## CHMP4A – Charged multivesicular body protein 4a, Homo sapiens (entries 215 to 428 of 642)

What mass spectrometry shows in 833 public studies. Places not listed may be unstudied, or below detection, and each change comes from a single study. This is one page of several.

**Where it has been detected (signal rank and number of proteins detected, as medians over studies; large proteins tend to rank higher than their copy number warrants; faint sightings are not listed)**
- iPSC-derived macrophages  #2000 of 4500 (4 studies, 1300 to 2700)
- HSB-2 cells  #1700 of 3300 (1 study)
- H226 cells  #1700 of 3100 (1 study)
- monocyte-derived mature dendritic cells  #1900 of 3900 (1 study)
- colon goblet cells  #2400 of 6800 (1 study)
- induced neurons  #2600 of 7800 (2 studies, 1600 to 3700)
- A549 cells (Homo sapiens with Severe acute respiratory syndrome coronavirus 2)  #2000 of 4500 (3 studies, 1600 to 2500)
- gastric cancer cell lines  #2600 of 7500 (1 study)
- skull  #2100 of 5100 (1 study)
- glioblastoma tumor  #1700 of 3100 (1 study)
- KM12C cells  #2500 of 6800 (1 study)
- sonicate fluid  #1300 of 1900 (2 studies, 690 to 1900)
- JeKo-1 cells  #2200 of 5500 (1 study)
- urine  #1500 of 2300 (2 studies, 1300 to 1600)
- colorectal adenoma  #2400 of 6300 (2 studies, 1900 to 2800)
- GP2d cells  #2400 of 6200 (1 study)
- ALL-SIL cells  #1700 of 3300 (1 study)
- tumor  #2400 of 6200 (1 study)
- PANC-1 and stellate cell co-culture  #1400 of 2200 (1 study)
- Calu-3 cells  #2600 of 7400 (2 studies, 1100 to 4100)
- bronchial epithelial cells (Homo sapiens with Severe acute respiratory syndrome coronavirus 2)  #2200 of 5400 (1 study)
- breast tumor  #1700 of 3200 (5 studies, 730 to 2300)
- RMG-1 cells  #1500 of 2500 (1 study)
- liver metastasis  #2500 of 7000 (1 study)
- SW480 cells  #2600 of 7400 (4 studies, 2100 to 3400)
- bone marrow leukemic blasts  #1400 of 2200 (1 study)
- MAST109 cells  #2800 of 8700 (1 study)
- tumor-associated macrophages  #2100 of 4700 (2 studies, 1200 to 3000)
- U1 cells (Homo sapiens with Human immunodeficiency virus 1)  #2500 of 6400 (1 study)
- NT2-D1 cells  #2100 of 4800 (1 study)
- HEK293 cells  #2600 of 7000 (26 studies, middle half 2200 to 3400)
- adrenal gland  #2600 of 6900 (2 studies, 2200 to 2900)
- naive T cells  #2300 of 5400 (1 study)
- primary hepatocytes  #2300 of 5400 (2 studies, 2100 to 2400)
- EGI-1 cells  #2400 of 5800 (1 study)
- stem cell-derived cardiomyocyte aggregates  #2000 of 4000 (1 study)
- Ewing sarcoma xenograft tumors (Homo sapiens with Mus musculus)  #2300 of 5600 (1 study)
- epidermis of skin equivalent  #1900 of 3700 (1 study)
- mature monocyte-derived dendritic cells (Homo sapiens with human herpesvirus 1)  #1900 of 3800 (1 study)
- hippocampus  #2000 of 4100 (1 study)
- 143B cells  #2100 of 4500 (1 study)
- OCI-AML5 cells  #2400 of 5900 (1 study)
- oral squamous cell carcinoma  #2100 of 4600 (1 study)
- thymus  #1700 of 3100 (1 study)
- trophectoderm-like cells  #2900 of 8600 (1 study)
- COR-L24 cells  #2900 of 8500 (1 study)
- AsPC-1 cells  #2600 of 6700 (1 study)
- H441 cells  #2800 of 7700 (2 studies, 2400 to 3100)
- colorectal cancer organoids  #2500 of 6200 (1 study)
- colon mucosa  #2200 of 4900 (1 study)
- T47D cells  #2400 of 5600 (5 studies, 2100 to 3500)
- monocyte-derived mature dendritic cells (Homo sapiens with Human alphaherpesvirus 1)  #2000 of 3900 (1 study)
- BLM cells  #2800 of 7700 (1 study)
- jejunal enteroids  #2600 of 6700 (1 study)
- fibroblasts (Homo sapiens with Murine respirovirus)  #2700 of 7300 (1 study)
- hCMEC/D3 cells  #2400 of 5500 (2 studies, 1300 to 3400)
- neural stem cell spheroids  #1600 of 2600 (1 study)
- HEK293T cells  #2400 of 5600 (31 studies, middle half 1700 to 2800)
- ovarian clear cell carcinoma cells  #2500 of 6100 (1 study)
- pancreas  #2100 of 4100 (2 studies, 940 to 3200)
- neutrophils  #1800 of 3200 (3 studies, 1600 to 2100)
- iPS cells  #2700 of 7100 (2 studies, 2600 to 2800)
- MCF10A cells  #2300 of 5300 (6 studies, 1100 to 3600)
- pancreatic duct-like organoids  #2300 of 5200 (2 studies, 1900 to 2700)
- fibroblasts (Homo sapiens with human cytomegalovirus)  #2600 of 6600 (1 study)
- lung adenocarcinoma cells  #2700 of 7100 (2 studies, 2600 to 2900)
- pancreatic stellate cells  #2100 of 4200 (1 study)
- HaCaT cells  #2500 of 5800 (5 studies, 790 to 3200)
- tumor interstitial fluid  #1500 of 2200 (1 study)
- head and neck squamous cell carcinoma tumor  #3100 of 9200 (1 study)
- hTERT RPE-1 cells  #2900 of 7800 (2 studies, 2000 to 3800)
- MOLT-16 cells  #1900 of 3400 (1 study)
- HGEK-16 gingival keratinocytes (Homo sapiens with Aggregatibacter aphrophilus with Aggregatibacter actinomycetemcomitans)  #1900 of 3300 (1 study)
- RD cells (Homo sapiens with Enterovirus A71)  #1700 of 2600 (1 study)
- KARPAS-45 cells  #1900 of 3400 (1 study)
- H460 cells  #2600 of 6500 (1 study)
- sperm  #2700 of 6800 (2 studies, 1300 to 4100)
- patient-derived glioblastoma cells  #2100 of 4100 (1 study)
- kidney  #2000 of 3700 (4 studies, 1200 to 2700)
- HPAF-II cells  #2300 of 4900 (1 study)
- NCI-H292 cells  #2600 of 6000 (1 study)
- U-937 cells  #2500 of 5800 (5 studies, 990 to 3500)
- DLD-1 cells  #2300 of 4600 (5 studies, 1300 to 2900)
- UM-UC-3 cells  #2400 of 5200 (1 study)
- embryonic stem cells  #3000 of 8100 (4 studies, 2300 to 4800)
- OVCAR-8 cells  #2600 of 6300 (2 studies, 2300 to 3000)
- kidney tubulointerstitium  #2700 of 6800 (1 study)
- jejunal mucosa  #2700 of 6400 (1 study)
- MDA-MB-231 cells  #2500 of 5600 (16 studies, middle half 1900 to 3000)
- platelets  #2000 of 3500 (3 studies, 1200 to 2300)
- KM12SM cells  #2700 of 6700 (1 study)
- SW480 and SW620 cells  #2000 of 3700 (1 study)
- NIH:OVCAR-3 cells  #2400 of 4900 (1 study)
- HMEC-1 cells  #1900 of 3300 (1 study)
- HCT-15 cells  #2600 of 5900 (2 studies, 2200 to 3000)
- SH-SY5Y cells  #3000 of 8000 (10 studies, middle half 2300 to 3900)
- TT cells  #3000 of 8100 (1 study)
- frontal lobe  #1800 of 3000 (1 study)
- H1944 cells  #1700 of 2700 (1 study)
- WaGa cells (Homo sapiens with Merkel cell polyomavirus)  #2200 of 4200 (1 study)
- peripheral blood leukemia cells  #2500 of 5600 (3 studies, 2300 to 3000)
- RPE1 cells  #2300 of 4600 (3 studies, 2100 to 3500)
- CD4+CCR6+ T cells  #2400 of 5000 (1 study)
- glioma stem cells  #3100 of 8500 (2 studies, 2400 to 3900)
- embryoid bodies  #3200 of 9000 (1 study)
- LOUCY cells  #2100 of 3600 (1 study)
- left ventricle  #2700 of 6200 (3 studies, 2200 to 3500)
- HPDE cells  #1700 of 2500 (1 study)
- A549 cells (Homo sapiens with Influenza B virus)  #2500 of 5300 (1 study)
- THP-1 cells (Homo sapiens with Mycobacterium marinum)  #1900 of 3100 (1 study)
- choroid plexus organoids  #2700 of 6300 (1 study)
- pluripotent stem cells  #2600 of 5600 (1 study)
- HFF-1 cells  #2500 of 5400 (3 studies, 780 to 2900)
- neural stem cells  #3200 of 8400 (2 studies, 2200 to 4100)
- retinal pigment epithelium  #2900 of 7100 (1 study)
- HFFF-TERT fibroblasts (Homo sapiens with human cytomegalovirus)  #3000 of 7300 (1 study)
- Ramos cells  #2300 of 4500 (3 studies, 1000 to 4600)
- HGEK-16 gingival keratinocytes (Homo sapiens with Aggregatibacter aphrophilus)  #2000 of 3300 (1 study)
- cortical organoids  #2400 of 4900 (2 studies, 2300 to 2600)
- prostate cancer cells  #2700 of 5800 (2 studies, 570 to 4800)
- U251 cells  #2600 of 5400 (3 studies, 1600 to 2800)
- BEAS-2B cells  #2500 of 5100 (2 studies, 980 to 4000)
- monocyte-derived mature dendritic cells (Homo sapiens with Human alphaherpesvirus 2)  #2200 of 3900 (1 study)
- epithelium overlying fibroblastic foci  #1800 of 2500 (1 study)
- OCI cells  #1900 of 2900 (1 study)
- H9 embryonic stem cells  #2400 of 4600 (1 study)
- pancreatic tumor epithelium  #2000 of 3200 (1 study)
- honeycomb cyst airway  #2100 of 3500 (1 study)
- colon cancer cells  #2800 of 6100 (1 study)
- HGEK-16 gingival keratinocytes (Homo sapiens with Aggregatibacter actinomycetemcomitans)  #2000 of 3300 (1 study)
- EA.hy926 cells  #3100 of 7900 (2 studies, 2200 to 4000)
- RCC4 cells  #2800 of 6300 (1 study)
- A-498 cells  #3000 of 7400 (1 study)
- U2OS cells  #2900 of 6600 (11 studies, middle half 2200 to 3200)
- iPSC-derived midbrain dopaminergic neurons  #2900 of 6800 (2 studies, 2500 to 3400)
- Caco-2 cells  #2600 of 5200 (5 studies, 1900 to 3500)
- femoral artery  #2100 of 3600 (1 study)
- SW1990 cells  #3000 of 7000 (1 study)
- SK-MEL-28 cells  #3700 of 11000 (1 study)
- exocrine pancreas  #2700 of 5800 (2 studies)
- HPNE cells  #2500 of 4900 (1 study)
- QBI-293 cells  #3000 of 7000 (1 study)
- mature monocyte-derived dendritic cells (Homo sapiens with human herpesvirus 2)  #2200 of 3800 (1 study)
- limbal epithelial stem cells  #2300 of 4100 (1 study)
- iPSC-derived endothelial cells  #3000 of 6700 (1 study)
- pancreatic islets  #2600 of 5200 (2 studies, 1600 to 3600)
- lung  #3100 of 7300 (4 studies, 1800 to 4200)
- SiHa cells (Homo sapiens with Human papillomavirus type 16)  #2300 of 3900 (1 study)
- RS4;11 cells  #2800 of 5800 (1 study)
- HCT116 cells  #2800 of 5900 (18 studies, middle half 2500 to 3400)
- hepatocyte spheroids  #2000 of 3100 (1 study)
- CaOV3 cells  #2600 of 5000 (1 study)
- A375 cells  #2900 of 6200 (7 studies, 1200 to 3500)
- AML blasts  #2600 of 5000 (1 study)
- HBEC3-KT cells  #2500 of 4600 (1 study)
- RKO cells  #3100 of 7300 (3 studies, 2500 to 3300)
- tumor pericytes  #2800 of 5600 (1 study)
- induced pluripotent stem cells  #3200 of 7700 (10 studies, middle half 2600 to 3800)
- ERα-CALUX cells  #2500 of 4700 (1 study)
- ChiPS4 cells  #2300 of 3900 (1 study)
- OVSAHO cells  #2600 of 5000 (1 study)
- MFM223 and MDA-MB-231 cells  #3100 of 6900 (1 study)
- 293T cells (Homo sapiens with Severe acute respiratory syndrome coronavirus 2)  #3200 of 7600 (1 study)
- 451Lu cells  #2300 of 4000 (1 study)
- pluripotent stem cell-derived neurons  #2400 of 4100 (1 study)
- trophoblast stem cells  #2700 of 5200 (2 studies, 2600 to 2800)
- AC16 cells (Homo sapiens with Severe acute respiratory syndrome coronavirus 2)  #2500 of 4400 (1 study)
- intermediate monocytes  #2400 of 4100 (1 study)
- HPAC cells  #2900 of 6100 (1 study)
- P12-ICHIKAWA cells  #2200 of 3300 (1 study)
- bladder cancer cell lines  #2600 of 4900 (1 study)
- HGEK-16 gingival keratinocytes  #2100 of 3100 (1 study)
- KURAMOCHI cells  #2700 of 5100 (1 study)
- lung microvascular endothelial cells  #2600 of 4600 (1 study)
- Calu-3 cells (Homo sapiens with Severe acute respiratory syndrome coronavirus 2)  #3300 of 7400 (3 studies, 1200 to 3800)
- lentoid bodies  #3500 of 8700 (1 study)
- coronary artery endothelial cells  #2600 of 4800 (2 studies, 2100 to 3200)
- Huh7 cells (Homo sapiens with Severe acute respiratory syndrome coronavirus 2)  #2900 of 5900 (2 studies, 2500 to 3300)
- iPSC-derived myoblasts  #2900 of 5700 (1 study)
- 293T cells  #3300 of 7600 (1 study)
- metastatic pancreatic ductal adenocarcinoma tumor  #3200 of 7000 (1 study)
- meibomian gland carcinoma cells  #2400 of 3800 (1 study)
- RPTEC/TERT1 cells  #2400 of 4000 (1 study)
- SK-N-SH cells (Homo sapiens with Severe acute respiratory syndrome coronavirus 2)  #2600 of 4600 (1 study)
- 3D bone model  #2200 of 3300 (1 study)
- cancer cell lines  #3200 of 6900 (2 studies, 2500 to 4000)
- granulosa cells  #2900 of 5700 (1 study)
- A431 cells  #3500 of 7900 (3 studies, 2800 to 3900)
- pericytes (Homo sapiens with Severe acute respiratory syndrome coronavirus 2)  #3100 of 6500 (1 study)
- kidney organoids  #2300 of 3500 (1 study)
- Mono-Mac-6 cells  #3000 of 6000 (1 study)
- fibroblasts  #3000 of 5700 (4 studies, 2000 to 4300)
- SK-N-BE(2)-C cells  #2700 of 4700 (1 study)
- NCI-H660 cells  #3800 of 9500 (1 study)
- iPSC-derived neural cells  #3600 of 8300 (1 study)
- HFFF2 cells  #3200 of 6700 (1 study)
- thyroid gland  #2500 of 4100 (2 studies, 2500 to 2600)
- testis  #3000 of 5700 (1 study)
- jejunal enterocytes  #3100 of 6200 (1 study)
- pancreatic cancer cells  #3100 of 6300 (3 studies, 2200 to 4300)
- glioblastoma cells  #3700 of 8700 (2 studies, 3600 to 3800)
- HFFF-TERT fibroblasts  #3300 of 6900 (2 studies, 2900 to 3700)
- umbilical vein endothelial cells  #3000 of 5900 (3 studies, 2900 to 4400)
- pericytes (Homo sapiens with Human immunodeficiency virus 1 with Severe acute respiratory syndrome coronavirus 2)  #3200 of 6500 (1 study)
- peripheral blood AML blasts  #3000 of 5500 (1 study)
- HFFF-TERT fibroblasts (Homo sapiens with Vaccinia virus)  #3300 of 6900 (2 studies, 3000 to 3700)
- Caco-2 cells (Homo sapiens with Severe acute respiratory syndrome coronavirus 2)  #2900 of 5100 (4 studies, 2200 to 3500)
- brain microvascular endothelial cells  #2800 of 4900 (3 studies, 2600 to 3200)
- skin organoid epidermis  #3400 of 7100 (1 study)
- high-grade glioma  #2700 of 4600 (1 study)
- breast  #3100 of 5900 (1 study)
- SK-HEP-1 cells  #2500 of 3600 (1 study)
- bone marrow stromal stem cells  #2500 of 3700 (1 study)
- LGG275 astrocytoma cells  #3000 of 5300 (1 study)